C-C motif chemokine 5 (Ccl5), Mus musculus

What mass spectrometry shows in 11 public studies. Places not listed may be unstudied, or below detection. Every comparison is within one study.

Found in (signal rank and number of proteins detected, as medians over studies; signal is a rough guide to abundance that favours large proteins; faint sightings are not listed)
• bone marrow-derived macrophages: rank 3200 of 6300 (2 studies, 2100 to 4200)

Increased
• LPS (6 h) vs untreated, wild type, in bone marrow-derived macrophages from mice: quantified only in WT LPS 6h (n=3)
• LPS (24 h) vs untreated, wild type, in bone marrow-derived macrophages from mice: quantified only in WT LPS 24h (n=3)
• LPS (48 h) vs untreated, wild type, in bone marrow-derived macrophages from mice: quantified only in WT LPS 48h (n=3)
• LPS (10 ng/ml, 24 h) vs untreated, in bone marrow-derived macrophages differentiated in vitro with M-CSF from C57BL/6J mice: 99x (n=4)
• CD3/CD28 activation for 24 h vs non-stimulated, empty vector, in primary CD4+ T cells from mice transduced with an empty vector: quantified only in Control 24 h (n=4)
• CD3/CD28 activation for 48 h vs non-stimulated, empty vector, in primary CD4+ T cells from mice transduced with an empty vector: quantified only in Control 48 h (n=4)
• D-alpha-hydroxybutyrate vs control, in activated CD8+ T cells isolated from spleen and lymph nodes of mice: quantified only in DAHB (n=3)
• LPS (24 h) vs untreated, in wild type cells, in immortalized adult-derived mouse microglial (IMG) cells: quantified only in WT LPS (n=3)
• LPS (24 h) vs untreated, in Kdm5b knockout cells, in immortalized adult-derived mouse microglial (IMG) cells: quantified only in KO LPS (n=3)
• CpG vs mock, in MutuDC dendritic cell line from mouse: quantified only in CpG (n=3)
• DMXAA (4 h) vs DMSO, in serum-free conditioned medium of mouse RAW264.7 macrophage cells: 37x (n=3)
• IFN-γ and LPS (24 h) vs untreated, in mouse RAW264.7 macrophage cell line: quantified only in M1 IFN-γ+LPS (n=3, technical repeats)

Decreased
• LPS plus dexamethasone vs LPS alone (24 h), in bone marrow-derived macrophages differentiated in vitro with M-CSF from C57BL/6J mice: 2.8x (n=4)
• FOXK1 overexpression vs empty vector, both activated with CD3/CD28 for 48 h, in primary CD4+ T cells from mice transduced with a Foxk1 vector vs primary CD4+ T cells from mice transduced with an empty vector: 2.6x (n=4)

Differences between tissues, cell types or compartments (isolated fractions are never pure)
• FnBPA5-positive vs FnBPA5-negative regions, in Salmonella-infected cecal mucosa of adult C57BL/6 mice, laser-capture microdissected, day 3 after infection: quantified only in FnBPA5 positive (n=4)